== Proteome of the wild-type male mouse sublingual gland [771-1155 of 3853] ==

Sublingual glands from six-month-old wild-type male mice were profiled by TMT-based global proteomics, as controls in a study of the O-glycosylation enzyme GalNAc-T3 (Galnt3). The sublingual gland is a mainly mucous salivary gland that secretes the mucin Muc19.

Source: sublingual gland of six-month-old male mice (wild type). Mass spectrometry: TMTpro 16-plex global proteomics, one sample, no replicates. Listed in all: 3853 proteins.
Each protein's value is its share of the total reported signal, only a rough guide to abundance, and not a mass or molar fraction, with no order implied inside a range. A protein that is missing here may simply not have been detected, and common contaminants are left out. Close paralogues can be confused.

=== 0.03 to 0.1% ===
gene,protein
Napa,Alpha-soluble NSF attachment protein
Prep,Prolyl endopeptidase
Rad23b,UV excision repair protein RAD23 homolog B
Rcn1,Reticulocalbin-1
Uqcrh,"Cytochrome b-c1 complex subunit 6, mitochondrial"

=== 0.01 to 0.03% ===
gene,protein
Abcf1,ATP-binding cassette sub-family F member 1
Acaa1a,"3-ketoacyl-CoA thiolase A, peroxisomal"
Acot13,Acyl-coenzyme A thioesterase 13
Acp1,Low molecular weight phosphotyrosine protein phosphatase
Actr2,Actin-related protein 2
Ada,Adenosine deaminase
Adk,Adenosine kinase
Afdn,Afadin
Afg3l2,Mitochondrial inner membrane m-AAA protease component AFG3L2
Ahcyl1,S-adenosylhomocysteine hydrolase-like protein 1
Ahsa1,Activator of 90 kDa heat shock protein ATPase homolog 1
Ahsg,Alpha-2-HS-glycoprotein
Aimp2,Aminoacyl tRNA synthase complex-interacting multifunctional protein 2
Ak2,"Adenylate kinase 2, mitochondrial"
Aldh1a1,Aldehyde dehydrogenase 1A1
Aldh1b1,"Aldehyde dehydrogenase X, mitochondrial"
Aldoc,Fructose-bisphosphate aldolase C
Anxa3,Annexin A3
Ap2a1,AP-2 complex subunit alpha-1
Ap3d1,AP-3 complex subunit delta-1
Apeh,Acylamino-acid-releasing enzyme
Api5,Apoptosis inhibitor 5
Apoe,Apolipoprotein E
Arfgap1,ADP-ribosylation factor GTPase-activating protein 1
Arfgap2,ADP-ribosylation factor GTPase-activating protein 2
Arfip1,Arfaptin-1
Arpc1b,Actin-related protein 2/3 complex subunit 1B
Arpc3,Actin-related protein 2/3 complex subunit 3
Arpc4,Actin-related protein 2/3 complex subunit 4
Asl,Argininosuccinate lyase
Asrgl1,Isoaspartyl peptidase/L-asparaginase
Atad3a,ATPase family AAA domain-containing protein 3A
Atox1,Copper transport protein ATOX1
Atp5me,"ATP synthase F(0) complex subunit e, mitochondrial"
Atp5mf,"ATP synthase F(0) complex subunit f, mitochondrial"
Atp5mj,"ATP synthase F(0) complex subunit j, mitochondrial"
Atp6v0a1,V-type proton ATPase 116 kDa subunit a 1
Atp6v1e1,V-type proton ATPase subunit E 1
Bag3,BAG family molecular chaperone regulator 3
Banf1,Barrier-to-autointegration factor
Bcap31,B-cell receptor-associated protein 31
Bgn,Biglycan
Blvra,Biliverdin reductase A
Blvrb,Flavin reductase (NADPH)
Bpnt2,"Golgi-resident adenosine 3',5'-bisphosphate 3'-phosphatase"
Bub3,Mitotic checkpoint protein BUB3
Bzw1,eIF5-mimic protein 2
Cab39,Calcium-binding protein 39
Capn2,Calpain-2 catalytic subunit
Caprin1,Caprin-1
Capza2,F-actin-capping protein subunit alpha-2
Carhsp1,Calcium-regulated heat stable protein 1
Cars1,"Cysteine--tRNA ligase, cytoplasmic"
Cask,Peripheral plasma membrane protein CASK
Casp6,Caspase-6
Cav1,Caveolin-1
Cbx3,Chromobox protein homolog 3
Ccar2,Cell cycle and apoptosis regulator protein 2
Ccdc47,PAT complex subunit CCDC47
Cdc37,Hsp90 co-chaperone Cdc37
Cdc42,Cell division control protein 42 homolog
Cdk5rap3,CDK5 regulatory subunit-associated protein 3
Ces1c,Carboxylesterase 1C
Chchd3,MICOS complex subunit Mic19
Chdh,"Choline dehydrogenase, mitochondrial"
Clpp,"ATP-dependent Clp protease proteolytic subunit, mitochondrial"
Cltb,Clathrin light chain B
Cnot1,CCR4-NOT transcription complex subunit 1
Cog1,Conserved oligomeric Golgi complex subunit 1
Cog3,Conserved oligomeric Golgi complex subunit 3
Cog5,Conserved oligomeric Golgi complex subunit 5
Col15a1,Collagen alpha-1(XV) chain
Col4a2,Collagen alpha-2(IV) chain
Copg2,Coatomer subunit gamma-2
Copz2,Coatomer subunit zeta-2
Coro1c,Coronin-1C
Cp,Ceruloplasmin
Cpne3,Copine-3
Cpox,"Oxygen-dependent coproporphyrinogen-III oxidase, mitochondrial"
Cpt1a,"Carnitine O-palmitoyltransferase 1, liver isoform"
Crat,Carnitine O-acetyltransferase
Cryl1,Lambda-crystallin homolog
Cse1l,Exportin-2
Cyc1,"Cytochrome c1, heme protein, mitochondrial"
Cyfip1,Cytoplasmic FMR1-interacting protein 1
Dcps,m7GpppX diphosphatase
Ddt,D-dopachrome decarboxylase
Ddx19a,ATP-dependent RNA helicase DDX19A
Ddx46,Probable ATP-dependent RNA helicase DDX46
Dlg1,Disks large homolog 1
Dmd,Dystrophin
Dnaja2,DnaJ homolog subfamily A member 2
Dnajc1,DnaJ homolog subfamily C member 1
Dnm1l,Dynamin-1-like protein
Dpm1,Dolichol-phosphate mannosyltransferase subunit 1
Dpyd,Dihydropyrimidine dehydrogenase [NADP(+)]
Dpysl3,Dihydropyrimidinase-related protein 3
Dync1li1,Cytoplasmic dynein 1 light intermediate chain 1
Ech1,"Delta(3,5)-Delta(2,4)-dienoyl-CoA isomerase, mitochondrial"
Echdc3,"Enoyl-CoA hydratase domain-containing protein 3, mitochondrial"
Eea1,Early endosome antigen 1
Eif2s2,Eukaryotic translation initiation factor 2 subunit 2
Eif3e,Eukaryotic translation initiation factor 3 subunit E
Eif3f,Eukaryotic translation initiation factor 3 subunit F
Eif3h,Eukaryotic translation initiation factor 3 subunit H
Eif3i,Eukaryotic translation initiation factor 3 subunit I
Eif3j2,Eukaryotic translation initiation factor 3 subunit J-B
Eif3l,Eukaryotic translation initiation factor 3 subunit L
Eif4a3,Eukaryotic initiation factor 4A-III
Eif4g2,Eukaryotic translation initiation factor 4 gamma 2
Eif4h,Eukaryotic translation initiation factor 4H
Eif5b,Eukaryotic translation initiation factor 5B
Elavl1,ELAV-like protein 1
Elob,Elongin-B
Endog,"Endonuclease G, mitochondrial"
Epb41,Protein 4.1
Esd,S-formylglutathione hydrolase
Esyt1,Extended synaptotagmin-1
Etf1,Eukaryotic peptide chain release factor subunit 1
Fabp4,"Fatty acid-binding protein, adipocyte"
FAM120A,Constitutive coactivator of PPAR-gamma-like protein 1
Farsa,Phenylalanine--tRNA ligase alpha subunit
Fbp2,"Fructose-1,6-bisphosphatase isozyme 2"
Fga,Fibrinogen alpha chain
Fgb,Fibrinogen beta chain
Fgg,Fibrinogen gamma chain
Fkbp11,Peptidyl-prolyl cis-trans isomerase FKBP11
Fkbp3,Peptidyl-prolyl cis-trans isomerase FKBP3
Fubp1,Far upstream element-binding protein 1
Fus,RNA-binding protein FUS
Galk1,Galactokinase
Galk2,N-acetylgalactosamine kinase
Galns,N-acetylgalactosamine-6-sulfatase
Galnt3,Polypeptide N-acetylgalactosaminyltransferase 3
Galnt4,Polypeptide N-acetylgalactosaminyltransferase 4
Gart,Trifunctional purine biosynthetic protein adenosine-3
Gcat,"2-amino-3-ketobutyrate coenzyme A ligase, mitochondrial"
Gdi1,Rab GDP dissociation inhibitor alpha
Gk,Glycerol kinase
Gmppa,Mannose-1-phosphate guanylyltransferase regulatory subunit alpha
Gnas,Guanine nucleotide-binding protein G(s) subunit alpha isoforms short
Gnpnat1,Glucosamine 6-phosphate N-acetyltransferase
Golga4,Golgin subfamily A member 4
Gpx3,Glutathione peroxidase 3
Grpel1,"GrpE protein homolog 1, mitochondrial"
Gss,Glutathione synthetase
Gsta4,Glutathione S-transferase A4
Gstk1,Glutathione S-transferase kappa 1
Gstm5,Glutathione S-transferase Mu 5
Gstp1,Glutathione S-transferase P 1
Gstz1,Maleylacetoacetate isomerase
Gtf2i,General transcription factor II-I
H2az2,Histone H2A.V
H6pd,GDH/6PGL endoplasmic bifunctional protein
Hars1,"Histidine--tRNA ligase, cytoplasmic"
Hdgf,Hepatoma-derived growth factor
Hk2,Hexokinase-2
Hmga1,High mobility group protein HMG-I/HMG-Y
Hmgb2,High mobility group protein B2
Hmgcl,"Hydroxymethylglutaryl-CoA lyase, mitochondrial"
Hmgn5,High mobility group nucleosome-binding domain-containing protein 5
Hnrnpa0,Heterogeneous nuclear ribonucleoprotein A0
Hnrnpa1,Heterogeneous nuclear ribonucleoprotein A1
Hp,Haptoglobin
Hpcal1,Hippocalcin-like protein 1
Hsd17b10,3-hydroxyacyl-CoA dehydrogenase type-2
Hsd17b8,(3R)-3-hydroxyacyl-CoA dehydrogenase
Iars2,"Isoleucine--tRNA ligase, mitochondrial"
Ighm,Immunoglobulin heavy constant mu
Igkc,Immunoglobulin kappa constant
Ilk,Scaffold protein ILK
Itga1,Integrin alpha-1
Itpr3,"Inositol 1,4,5-trisphosphate-gated calcium channel ITPR3"
Khdrbs1,"KH domain-containing, RNA-binding, signal transduction-associated protein 1"
Kpnb1,Importin subunit beta-1
Krt19,"Keratin, type I cytoskeletal 19"
Lamp2,Lysosome-associated membrane glycoprotein 2
Lbr,Delta(14)-sterol reductase LBR
Lman2,Vesicular integral-membrane protein VIP36
Lrrfip1,Leucine-rich repeat flightless-interacting protein 1
Lypla2,Acyl-protein thioesterase 2
M6pr,Cation-dependent mannose-6-phosphate receptor
Macroh2a1,Core histone macro-H2A.1
Map4,Microtubule-associated protein 4
Mapre1,Microtubule-associated protein RP/EB family member 1
Mars1,"Methionine--tRNA ligase, cytoplasmic"
Mat2a,S-adenosylmethionine synthase isoform type-2
Mettl26,Methyltransferase-like 26
Mgat4a,"Alpha-1,3-mannosyl-glycoprotein 4-beta-N-acetylglucosaminyltransferase A"
Mif,Macrophage migration inhibitory factor
Mlec,Malectin
Mon2,Protein MON2 homolog
Mt-Cyb,Cytochrome b
Mtatp8,ATP synthase F(0) complex subunit 8
Mug1,Murinoglobulin-1
Mvp,Major vault protein
Myl9,Myosin regulatory light polypeptide 9
Myo6,Unconventional myosin-VI
Naca,"Nascent polypeptide-associated complex subunit alpha, muscle-specific form"
Nampt,Nicotinamide phosphoribosyltransferase
Ndufa13,NADH dehydrogenase [ubiquinone] 1 alpha subcomplex subunit 13
Ndufa2,NADH dehydrogenase [ubiquinone] 1 alpha subcomplex subunit 2
Ndufa7,NADH dehydrogenase [ubiquinone] 1 alpha subcomplex subunit 7
Ndufa8,NADH dehydrogenase [ubiquinone] 1 alpha subcomplex subunit 8
Ndufb10,NADH dehydrogenase [ubiquinone] 1 beta subcomplex subunit 10
Ndufb5,"NADH dehydrogenase [ubiquinone] 1 beta subcomplex subunit 5, mitochondrial"
Ndufs2,"NADH dehydrogenase [ubiquinone] iron-sulfur protein 2, mitochondrial"
Ndufs4,"NADH dehydrogenase [ubiquinone] iron-sulfur protein 4, mitochondrial"
Ndufs5,NADH dehydrogenase [ubiquinone] iron-sulfur protein 5
Ndufs6,"NADH dehydrogenase [ubiquinone] iron-sulfur protein 6, mitochondrial"
Ndufs7,"NADH dehydrogenase [ubiquinone] iron-sulfur protein 7, mitochondrial"
Ndufs8,"NADH dehydrogenase [ubiquinone] iron-sulfur protein 8, mitochondrial"
Ndufv2,"NADH dehydrogenase [ubiquinone] flavoprotein 2, mitochondrial"
Nherf1,Na(+)/H(+) exchange regulatory cofactor NHE-RF1
Niban1,Protein Niban 1
Nit2,Omega-amidase NIT2
Nsfl1c,NSFL1 cofactor p47
Nucks1,Nuclear ubiquitous casein and cyclin-dependent kinase substrate 1
Opa1,"Dynamin-like GTPase OPA1, mitochondrial"
P2rx4,P2X purinoceptor 4
Pacs1,Phosphofurin acidic cluster sorting protein 1
Pafah1b1,Platelet-activating factor acetylhydrolase IB subunit beta
Pak2,Serine/threonine-protein kinase PAK 2
Palld,Palladin
Palmd,Palmdelphin
Pam,Peptidyl-glycine alpha-amidating monooxygenase
Parva,Alpha-parvin
Pcbp2,Poly(rC)-binding protein 2
Pcnp,PEST proteolytic signal-containing nuclear protein
Pdlim5,PDZ and LIM domain protein 5
Pepd,Xaa-Pro dipeptidase
Pfas,Phosphoribosylformylglycinamidine synthase
Pgm2,Phosphopentomutase
Pgrmc1,Membrane-associated progesterone receptor component 1
Pitpna,Phosphatidylinositol transfer protein alpha isoform
Pitrm1,"Presequence protease, mitochondrial"
Plekha7,Pleckstrin homology domain-containing family A member 7
Plin3,Perilipin-3
Pof1b,Protein POF1B
Postn,Periostin
Ppa2,"Inorganic pyrophosphatase 2, mitochondrial"
Ppif,"Peptidyl-prolyl cis-trans isomerase F, mitochondrial"
Ppp1r12a,Protein phosphatase 1 regulatory subunit 12A
Ppp1r1b,Protein phosphatase 1 regulatory subunit 1B
Ppp1r7,Protein phosphatase 1 regulatory subunit 7
Ppp2ca,Serine/threonine-protein phosphatase 2A catalytic subunit alpha isoform
Prdx3,"Thioredoxin-dependent peroxide reductase, mitochondrial"
Prelp,Prolargin
Prkaca,cAMP-dependent protein kinase catalytic subunit alpha
Prpf19,Pre-mRNA-processing factor 19
Psat1,Phosphoserine aminotransferase
Psip1,PC4 and SFRS1-interacting protein
Psma2,Proteasome subunit alpha type-2
Psma5,Proteasome subunit alpha type-5
Psmb1,Proteasome subunit beta type-1
Psmb3,Proteasome subunit beta type-3
Psmb4,Proteasome subunit beta type-4
Psmb6,Proteasome subunit beta type-6
Psmc4,26S proteasome regulatory subunit 6B
Psmc5,26S proteasome regulatory subunit 8
Psmc6,26S proteasome regulatory subunit 10B
Psmd1,26S proteasome non-ATPase regulatory subunit 1
Psmd12,26S proteasome non-ATPase regulatory subunit 12
Psmd13,26S proteasome non-ATPase regulatory subunit 13
Psmd4,26S proteasome non-ATPase regulatory subunit 4
Psmd6,26S proteasome non-ATPase regulatory subunit 6
Psmd8,26S proteasome non-ATPase regulatory subunit 8
Ptges3,Prostaglandin E synthase 3
Ptgfrn,Prostaglandin F2 receptor negative regulator
Pycr1,"Pyrroline-5-carboxylate reductase 1, mitochondrial"
Qdpr,Dihydropteridine reductase
Qsox1,Sulfhydryl oxidase 1
Rab14,Ras-related protein Rab-14
Rab18,Ras-related protein Rab-18
Rab27b,Ras-related protein Rab-27B
Rab5c,Ras-related protein Rab-5C
Rab8a,Ras-related protein Rab-8A
Raly,RNA-binding protein Raly
Ranbp2,E3 SUMO-protein ligase RanBP2
Rbbp9,Serine hydrolase RBBP9
Rbm14,RNA-binding protein 14
Rcc2,Protein RCC2
Rexo2,"Oligoribonuclease, mitochondrial"
Rida,2-iminobutanoate/2-iminopropanoate deaminase
Rnpep,Aminopeptidase B
Rpl17,Large ribosomal subunit protein uL22
Rpl18,Large ribosomal subunit protein eL18
Rpl36,Large ribosomal subunit protein eL36
Rpl36a,Large ribosomal subunit protein eL42
Rpl37a,Large ribosomal subunit protein eL43
Rpl38,Large ribosomal subunit protein eL38
Rps15,Small ribosomal subunit protein uS19
Rps21,Small ribosomal subunit protein eS21
Rps28,Small ribosomal subunit protein eS28
RTRAF,"RNA transcription, translation and transport factor protein"
S100a6,Protein S100-A6
Samm50,Sorting and assembly machinery component 50 homolog
Sar1a,Small COPII coat GTPase SAR1A
Scp2,Sterol carrier protein 2
Sec11a,Signal peptidase complex catalytic subunit SEC11A
Sec61a1,Protein transport protein Sec61 subunit alpha isoform 1
Septin6,Septin-6
Serpina1b,Alpha-1-antitrypsin 1-2
Serpina3k,Serine protease inhibitor A3K
Serpinb11,Serpin B11
Set,Protein SET
Sf3b1,Splicing factor 3B subunit 1
Sf3b3,Splicing factor 3B subunit 3
Sfxn2,Sideroflexin-2
Sgsm3,Small G protein signaling modulator 3
Skp1,S-phase kinase-associated protein 1
Slc25a4,ADP/ATP translocase 1
Smc3,Structural maintenance of chromosomes protein 3
Snrnp200,U5 small nuclear ribonucleoprotein 200 kDa helicase
Snrnp70,U1 small nuclear ribonucleoprotein 70 kDa
Snrpb,Small nuclear ribonucleoprotein-associated protein B
Snrpd2,Small nuclear ribonucleoprotein Sm D2
Sntb2,Beta-2-syntrophin
Snx6,Sorting nexin-6
Sorbs1,Sorbin and SH3 domain-containing protein 1
Sqor,"Sulfide:quinone oxidoreductase, mitochondrial"
Srm,Spermidine synthase
Srprb,Signal recognition particle receptor subunit beta
Srrt,Serrate RNA effector molecule homolog
Srsf2,Serine/arginine-rich splicing factor 2
Srsf4,Serine/arginine-rich splicing factor 4
Srsf5,Serine/arginine-rich splicing factor 5
Ssr2,Translocon-associated protein subunit beta
Ssr3,Translocon-associated protein subunit gamma
Ssr4,Translocon-associated protein subunit delta
Stard10,START domain-containing protein 10
Stk26,Serine/threonine-protein kinase 26
Stk39,STE20/SPS1-related proline-alanine-rich protein kinase
Strap,Serine-threonine kinase receptor-associated protein
Stt3b,Dolichyl-diphosphooligosaccharide--protein glycosyltransferase subunit STT3B
Stx5,Syntaxin-5
Tbc1d8b,TBC1 domain family member 8B
Tecr,Very-long-chain enoyl-CoA reductase
Tgfbi,Transforming growth factor-beta-induced protein ig-h3
Tgoln1,Trans-Golgi network integral membrane protein 1
Thop1,Thimet oligopeptidase
Thrap3,Thyroid hormone receptor-associated protein 3
Tinagl1,Tubulointerstitial nephritis antigen-like
Tjp2,Tight junction protein 2
Tmco3,Transmembrane and coiled-coil domain-containing protein 3
Tmem214,Transmembrane protein 214
Tmem263,Transmembrane protein 263
Tmem87a,Transmembrane protein 87A
Tns3,Tensin-3
Top2b,DNA topoisomerase 2-beta
Tpd52l2,Tumor protein D54
Tpm3,Tropomyosin alpha-3 chain
Tpm4,Tropomyosin alpha-4 chain
Tpp2,Tripeptidyl-peptidase 2
Tpr,Nucleoprotein TPR
Tram1,Translocating chain-associated membrane protein 1
Tubb5,Tubulin beta-5 chain
Txndc17,Thioredoxin domain-containing protein 17
Txnl1,Thioredoxin-like protein 1
U2af2,Splicing factor U2AF 65 kDa subunit
Uba2,SUMO-activating enzyme subunit 2
Uba5,Ubiquitin-like modifier-activating enzyme 5
Ube2l3,Ubiquitin-conjugating enzyme E2 L3
Ube2m,NEDD8-conjugating enzyme Ubc12
Ube2v1,Ubiquitin-conjugating enzyme E2 variant 1
Ufc1,Ubiquitin-fold modifier-conjugating enzyme 1
Ufm1,Ubiquitin-fold modifier 1
Upf1,Regulator of nonsense transcripts 1
Usp9x,Ubiquitin carboxyl-terminal hydrolase 9X
Vapa,Vesicle-associated membrane protein-associated protein A
Vapb,Vesicle-associated membrane protein-associated protein B
Vps13c,Intermembrane lipid transfer protein VPS13C
Vwa8,von Willebrand factor A domain-containing protein 8
Wars1,"Tryptophan--tRNA ligase, cytoplasmic"
Wfdc18,WAP four-disulfide core domain protein 18
Xpnpep1,Xaa-Pro aminopeptidase 1
Xpo1,Exportin-1
Ybx3,Y-box-binding protein 3
Ykt6,Synaptobrevin homolog YKT6
Ywhag,14-3-3 protein gamma